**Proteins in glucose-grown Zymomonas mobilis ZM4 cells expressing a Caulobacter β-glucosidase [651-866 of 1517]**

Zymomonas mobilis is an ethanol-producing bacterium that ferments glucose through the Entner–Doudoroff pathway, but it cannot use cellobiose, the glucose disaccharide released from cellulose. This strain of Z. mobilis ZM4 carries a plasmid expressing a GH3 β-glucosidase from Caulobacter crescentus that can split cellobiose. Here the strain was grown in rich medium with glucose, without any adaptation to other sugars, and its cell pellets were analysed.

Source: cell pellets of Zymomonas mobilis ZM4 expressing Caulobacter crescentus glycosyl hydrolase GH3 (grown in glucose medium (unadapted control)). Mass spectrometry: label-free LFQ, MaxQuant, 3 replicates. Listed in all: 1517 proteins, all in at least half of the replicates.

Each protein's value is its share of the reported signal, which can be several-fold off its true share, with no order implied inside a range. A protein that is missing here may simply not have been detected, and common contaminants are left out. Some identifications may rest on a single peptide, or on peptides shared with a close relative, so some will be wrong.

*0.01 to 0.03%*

| Gene | Description |
| --- | --- |
| anmK | Anhydro-N-acetylmuramic acid kinase |
| cysG | Siroheme synthase |
| ddh | 2-hydroxyacid dehydrogenase homolog |
| engB | GTP-binding protein EngB |
| fmt | Methionyl-tRNA formyltransferase |
| hcp | Hydroxylamine reductase |
| hisB | Imidazoleglycerol-phosphate dehydratase |
| hpnD | Presqualene diphosphate synthase |
| hpnE | Hydroxysqualene dehydroxylase |
| lipA | Lipoyl synthase |
| metXA | Homoserine O-acetyltransferase |
| mnmG | tRNA uridine 5-carboxymethylaminomethyl modification enzyme MnmG |
| panB2 | 3-methyl-2-oxobutanoate hydroxymethyltransferase 2 |
| panC | Pantothenate synthetase |
| phoU | Phosphate-specific transport system accessory protein PhoU homolog |
| psd | Phosphatidylserine decarboxylase proenzyme |
| queA | S-adenosylmethionine:tRNA ribosyltransferase-isomerase |
| queC | 7-cyano-7-deazaguanine synthase |
| rnc | Ribonuclease 3 |
| rnd | Ribonuclease D |
| rpmC | Large ribosomal subunit protein uL29 |
| ruvB | Holliday junction branch migration complex subunit RuvB |
| sacA | Sucrose-6-phosphate hydrolase |
| secB | Protein-export protein SecB |
| smpB | SsrA-binding protein |
| thyA | Thymidylate synthase |
| trpC | Indole-3-glycerol phosphate synthase |
| tsaD | tRNA N6-adenosine threonylcarbamoyltransferase |
| tyrC | Cyclohexadienyl dehydrogenase |
| uvrB | UvrABC system protein B |
| xseA | Exodeoxyribonuclease 7 large subunit |
| ZMO0030 | Glyoxalase/bleomycin resistance protein/dioxygenase |
| ZMO0057 | Phage protein |
| ZMO0070 | Glutaredoxin, GrxB family |
| ZMO0072 | NHL repeat-containing protein |
| ZMO0085 | Methyl-accepting chemotaxis sensory transducer |
| ZMO0086 | GTP pyrophosphokinase rsh |
| ZMO0107 | MobA-like NTP transferase domain-containing protein |
| ZMO0113 | aminodeoxychorismate synthase |
| ZMO0127 | S1/P1 nuclease |
| ZMO0128 | TonB-dependent receptor |
| ZMO0139 | Aminoglycoside phosphotransferase |
| ZMO0140 | protein-tyrosine-phosphatase |
| ZMO0143 | ABC transporter related protein |
| ZMO0145 | Peptidase M28 |
| ZMO0156 | Uncharacterized protein |
| ZMO0161 | MotA/TolQ/ExbB proton channel |
| ZMO0162 | Protein TolR |
| ZMO0189 | L-serine dehydratase |
| ZMO0205 | NAD-dependent epimerase/dehydratase |
| ZMO0215 | 5-formyltetrahydrofolate cyclo-ligase |
| ZMO0219 | Helicase domain protein |
| ZMO0226 | Short-chain dehydrogenase/reductase SDR |
| ZMO0263 | Aspartyl protease |
| ZMO0265 | Uncharacterized protein |
| ZMO0275 | ABC transporter related protein |
| ZMO0282 | Efflux transporter, RND family, MFP subunit |
| ZMO0287 | Efflux transporter, RND family, MFP subunit |
| ZMO0298 | Uncharacterized protein |
| ZMO0306 | Glycosyl transferase group 1 |
| ZMO0311 |  |
| ZMO0312 | Amidohydrolase |
| ZMO0322 | Riboflavin biosynthesis protein |
| ZMO0335 | ATPase MipZ |
| ZMO0350 | ParB-like nuclease |
| ZMO0351 | DNA helicase |
| ZMO0352 | CDP-glycerol:poly(Glycerophosphate) glycerophosphotransferase |
| ZMO0414 | MJ0042 family finger-like protein |
| ZMO0419 | Phospholipid/glycerol acyltransferase |
| ZMO0426 | SufBD protein |
| ZMO0435 | 17 kDa surface antigen |
| ZMO0465 |  |
| ZMO0482 | Fructose-1,6-bisphosphatase |
| ZMO0487 | HpcH/HpaI aldolase |
| ZMO0492 | Nitrogen regulatory protein P-II |
| ZMO0505 | Uncharacterized RNA pseudouridine synthase ZMO0505 |
| ZMO0564 | Polyprenyl synthetase |
| ZMO0575 | Methyltransferase |
| ZMO0602 | OmpA/MotB domain protein |
| ZMO0603 | Flagellar motor protein MotA |
| ZMO0604 | Flagellin domain protein |
| ZMO0625 | Cobyrinic acid ac-diamide synthase |
| ZMO0628 | Glycosyl transferase family 2 |
| ZMO0629 | Flagellin |
| ZMO0634 | Flagellar M-ring protein FliF |
| ZMO0636 | Flagellar assembly protein FliH |
| ZMO0651 | Flagellar hook-associated protein 2 |
| ZMO0655 | adenosine deaminase |
| ZMO0685 | CRISPR-associated protein, Csy4 family |
| ZMO0713 | Ppx/GppA phosphatase |
| ZMO0719 | Lytic transglycosylase catalytic |
| ZMO0752 | Histidine phosphotransferase ChpT C-terminal domain-containing protein |
| ZMO0757 | TPR repeat-containing protein |
| ZMO0767 | Uncharacterized protein |
| ZMO0779 | Efflux transporter, RND family, MFP subunit |
| ZMO0797 | Short-chain dehydrogenase/reductase SDR |
| ZMO0803 | Sporulation domain protein |
| ZMO0821 | Pyridoxal-5'-phosphate-dependent protein beta subunit |
| ZMO0836 |  |
| ZMO0840 | Sporulation domain protein |
| ZMO0846 | Sodium/hydrogen exchanger |
| ZMO0850 | Sigma54 specific transcriptional regulator, Fis family |
| ZMO0859 | Cysteine desulfurase |
| ZMO0865 | Replicative DNA helicase |
| ZMO0886 | DUF192 domain-containing protein |
| ZMO0910 | ABC transporter related protein |
| ZMO0920 | C-type lysozyme inhibitor domain-containing protein |
| ZMO0921 | Uncharacterized protein |
| ZMO0937 | Aromatic-amino-acid transaminase |
| ZMO0962 | N-acetylglucosamine-6-phosphate deacetylase |
| ZMO0963 | Transcriptional regulator, TetR family |
| ZMO1006 | dihydropteroate synthase |
| ZMO1008 | FAD linked oxidase domain protein |
| ZMO1013 | dTTP/UTP pyrophosphatase |
| ZMO1016 | Mammalian cell entry related domain protein |
| ZMO1022 | Cysteine desulfurase |
| ZMO1043 | LemA family protein |
| ZMO1054 |  |
| ZMO1056 | Polynucleotide adenylyltransferase region |
| ZMO1059 | dihydroneopterin aldolase |
| ZMO1067 | Fe-S metabolism associated SufE |
| ZMO1071 | MiaB-like tRNA modifying enzyme |
| ZMO1081 | CobQ/CobB/MinD/ParA nucleotide binding domain-containing protein |
| ZMO1086 | Glucanase |
| ZMO1090 |  |
| ZMO1105 | histidine kinase |
| ZMO1127 | tRNA-dihydrouridine synthase |
| ZMO1171 | beta-N-acetylhexosaminidase |
| ZMO1173 | Translocation and assembly module TamB C-terminal domain-containing protein |
| ZMO1179 | Uncharacterized RNA methyltransferase ZMO1179 |
| ZMO1181 | N-formylglutamate amidohydrolase |
| ZMO1190 |  |
| ZMO1211 | Pyridine nucleotide-disulfide oxidoreductase dimerization region |
| ZMO1235 | Ferric uptake regulator, Fur family |
| ZMO1242 | Uncharacterized protein ZMO1242 |
| ZMO1271 | uroporphyrinogen-III C-methyltransferase |
| ZMO1283 | Transcriptional regulator, LacI family |
| ZMO1294 | Sugar isomerase (SIS) |
| ZMO1301 | WavE lipopolysaccharide synthesis |
| ZMO1312 | Parvulin-like PPIase |
| ZMO1320 | Fmu (Sun) domain protein |
| ZMO1331 | MscS Mechanosensitive ion channel |
| ZMO1334 | YceI family protein |
| ZMO1364 | Coproporphyrinogen-III oxidase |
| ZMO1365 | diguanylate cyclase |
| ZMO1385 | Toxic anion resistance family protein |
| ZMO1388 | Glutathione hydrolase proenzyme |
| ZMO1400 | N-acetyltransferase domain-containing protein |
| ZMO1436 | DUF3576 domain-containing protein |
| ZMO1441 | FAD dependent oxidoreductase |
| ZMO1451 | Purine nucleoside permease |
| ZMO1460 | 3-mercaptopyruvate sulfurtransferase |
| ZMO1484 | UvrD/REP helicase |
| ZMO1485 | Deoxyguanosinetriphosphate triphosphohydrolase |
| ZMO1522 | TonB-dependent receptor |
| ZMO1529 | Efflux transporter, RND family, MFP subunit |
| ZMO1530 | KpsF/GutQ family protein |
| ZMO1536 | ATPase involved in DNA repair |
| ZMO1538 | DNA polymerase III subunit alpha |
| ZMO1553 |  |
| ZMO1590 | ABC transporter related protein |
| ZMO1592 | Alanine racemase |
| ZMO1654 |  |
| ZMO1667 | Carboxyl-terminal protease |
| ZMO1669 |  |
| ZMO1683 | L-asparaginase, type II |
| ZMO1702 | DNA translocase FtsK |
| ZMO1710 | Signal peptidase I |
| ZMO1712 | Peptidyl-prolyl cis-trans isomerase |
| ZMO1715 | Biopolymer transport protein ExbD/TolR |
| ZMO1718 | Uncharacterized protein |
| ZMO1746 | Methionine synthase |
| ZMO1749 | VacJ family lipoprotein |
| ZMO1760 | Extracellular ligand-binding receptor |
| ZMO1800 | Phenazine biosynthesis protein PhzF family |
| ZMO1810 |  |
| ZMO1845 | PhnA protein |
| ZMO1889 | SAM-dependent methyltransferase-like protein |
| ZMO1922 | Capsule polysaccharide biosynthesis protein |
| ZMO1956 | DNA repair protein RecN |
| ZMO1961 | DUF2336 domain-containing protein |
| ZMO1962 | histidine kinase |
| ZMO2014 | Uncharacterized protein |
| ZMO2031 |  |
| ZMOp32x004 |  |
| ZMOp32x029 |  |
| ZMOp33x012 |  |
| ZMOp36x025 |  |
| ZMOp39x018 |  |

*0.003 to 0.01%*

| Id | Name |
| --- | --- |
| clpS | ATP-dependent Clp protease adapter protein ClpS |
| mscL | Large-conductance mechanosensitive channel |
| rlmE | Ribosomal RNA large subunit methyltransferase E |
| rpoH | RNA polymerase sigma factor RpoH |
| rsmG | Ribosomal RNA small subunit methyltransferase G |
| truB | tRNA pseudouridine synthase B |
| ZMO0114 | Glutamine amidotransferase of anthranilate synthase |
| ZMO0276 | OstA family protein |
| ZMO0537 |  |
| ZMO0589 |  |
| ZMO0683 | CRISPR-associated protein, Csy2 family |
| ZMO0778 | Acriflavin resistance protein |
| ZMO0861 |  |
| ZMO0919 | diguanylate cyclase |
| ZMO0970 | Purine nucleoside permease |
| ZMO1012 | Uncharacterized protein |
| ZMO1063 | Phage shock protein A, PspA |
| ZMO1095 | MazG family protein |
| ZMO1118 | Glutathione S-transferase domain protein |
| ZMO1287 | Glycosyl transferase group 1 |
| ZMO1351 | Carboxymethylenebutenolidase |
| ZMO1586 | Bacterioferritin |
| ZMO1604 | Phosphodiesterase I |
| ZMO1790 | ABC transporter related protein |
| ZMO1966 | DUF4062 domain-containing protein |
| ZMO2025 | Biopolymer transport protein ExbD/TolR |
| zrp | HTH-type transcriptional regulator Zrp |